## ANKRD34A – Ankyrin repeat domain-containing protein 34A, Homo sapiens

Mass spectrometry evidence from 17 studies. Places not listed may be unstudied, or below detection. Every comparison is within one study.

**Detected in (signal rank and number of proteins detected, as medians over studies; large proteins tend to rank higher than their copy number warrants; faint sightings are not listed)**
  entorhinal cortex: rank 1800 of 4800 (1 study)
  MD55A3 cells: rank 3200 of 7700 (1 study)
  motor cortex: rank 2000 of 3000 (1 study)
  prefrontal cortex: rank 3500 of 8500 (1 study)
  hippocampal graft (Homo sapiens with Mus musculus): rank 4000 of 7600 (1 study)
  perirhinal cortex: rank 3200 of 4900 (1 study)
  hippocampus: rank 3300 of 5000 (2 studies, 3200 to 3500)
  substantia nigra: rank 3500 of 5200 (1 study)
  CA1 region of hippocampus: rank 3600 of 5300 (1 study)
  white matter: rank 4700 of 6900 (1 study)

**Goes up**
  Inflachromene (5 days) vs untreated — proliferative early-passage human IMR90 lung fibroblasts — quantified only in Inflachromene (n=3)
  tamoxifen-resistant (TAMR) cells with 4-hydroxytamoxifen vs parental cells in normal medium — human MCF7 breast cancer cells — 1.9× (n=3)
  differentiation for 10 days vs undifferentiated, wild type — human SH-SY5Y neuroblastoma cells — 1.8× (n=3)

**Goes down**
  H1N1 (MOI 5, 5 days) vs mock infection — human iPSC-derived (KOLF2.1J) neurons differentiated for 21 days — 1.7× (n=3)

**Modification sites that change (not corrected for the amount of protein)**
  S392 phosphorylation (Q69YU3): 10% serum (10 min) vs untreated — human DLD-1 cells — 2.3× lower (n=4)
  S400 phosphorylation (Q69YU3): 30 min anti-IgM stimulation vs unstimulated, both with DMSO solvent — human BL-2 Burkitt lymphoma cells — 2× higher (n=2)
  S431 phosphorylation (Q69YU3): 10% serum (10 min) vs untreated — human cardiac myocytes (HCM) in culture — 4.8× higher (n=4)
  S461 phosphorylation (Q69YU3): DYRK1B-SFB overexpression (doxycycline, 36 h) vs DYRK1B control line — human RPE1 epithelial cells — 1.5× higher (n=2)
  S473 phosphorylation (Q69YU3): 18 nM carfilzomib (24 h) vs DMSO — human MM.1S multiple myeloma cells — 13× higher (n=3)
  S487 phosphorylation (Q69YU3): DYRK1A(WT)-SFB overexpression vs parental — human RPE-1 retinal pigment epithelial cells — 1.8× higher (n=4)
  S487 phosphorylation (Q69YU3): kinase-dead DYRK1A(K188R)-SFB vs wild-type DYRK1A-SFB overexpression — human RPE-1 retinal pigment epithelial cells — 1.5× lower (n=4)
  T316 phosphorylation (Q69YU3): 10% serum (10 min) vs untreated — human cardiac myocytes (HCM) in culture — 2× higher (n=4)
  T316 phosphorylation (Q69YU3): DYRK1B-SFB overexpression (doxycycline, 36 h) vs DYRK1B control line — human RPE1 epithelial cells — 1.4× higher (n=2)
  T316 phosphorylation (Q69YU3): DYRK1A(WT)-SFB overexpression vs parental — human RPE-1 retinal pigment epithelial cells — 1.5× higher (n=4)
  T316 phosphorylation (Q69YU3): kinase-dead DYRK1A(K188R)-SFB vs wild-type DYRK1A-SFB overexpression — human RPE-1 retinal pigment epithelial cells — 1.4× lower (n=4)
  Y364 phosphorylation (Q69YU3): 10% serum (10 min) vs untreated — human cardiac myocytes (HCM) in culture — 4.1× lower (n=4)